# Caenorhabditis elegans C27B7.9 – INSulin related

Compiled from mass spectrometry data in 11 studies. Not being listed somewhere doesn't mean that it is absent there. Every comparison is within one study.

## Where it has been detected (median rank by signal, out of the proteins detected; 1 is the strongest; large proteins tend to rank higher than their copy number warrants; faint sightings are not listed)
  adult worm  no. 230 of 1900 (1 study)
  whole body  no. 1400 of 5100 (3 studies, 800 to 2600)
  whole organism  no. 1500 of 3800 (3 studies, 1200 to 2900)
  dauer larva  no. 1400 of 3100 (1 study)
  whole animal  no. 3100 of 5500 (2 studies, 3000 to 3200)

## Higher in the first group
  adult day 10 vs adult day 1 — single whole adult Caenorhabditis elegans worms — quantified only in Day 10 (n=10)
  adult day 5 vs adult day 1 — single whole adult Caenorhabditis elegans worms — quantified only in Day 5 (n=11)
  mobility class C vs mobility class A — single whole aged Caenorhabditis elegans worms — 2.3x (n=10)
  mobility class C vs mobility class B — single whole aged Caenorhabditis elegans worms — 2.1x (n=10)
  UV-B (60 mJ/cm2, 6 h) vs mock treatment — whole L1 larvae of Caenorhabditis elegans (wild type N2) — 170x (n=5)
  UV-B (60 mJ/cm2, 6 h) vs mock treatment — whole L1 larvae of Caenorhabditis elegans lin-52(n771) mutants — 140x (n=5)
  urolithin A vs untreated — whole wild-type Caenorhabditis elegans nematodes — 1.7x (n=3)
  ufd-3 mutant vs wild type — whole Caenorhabditis elegans worms — 1.9x (n=3)
  day 5 vs day 1 of adulthood, wild type — whole adult C. elegans worms — 1.7x (n=4)

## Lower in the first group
  L3 larvae (exiting dauer) vs dauer larvae — whole daf-2(e1370) mutant Caenorhabditis elegans larvae — quantified only in dauer (n=3)